si:ch211-201h21.5, Si:ch211-201h21.5 in Danio rerio

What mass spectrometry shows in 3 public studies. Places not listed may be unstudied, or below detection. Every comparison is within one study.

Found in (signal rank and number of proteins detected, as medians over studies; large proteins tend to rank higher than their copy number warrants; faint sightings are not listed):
  larval trunk	no. 3300 of 6800 (1 study)
  larva	no. 3800 of 6000 (1 study)
  embryo	no. 5100 of 7700 (1 study)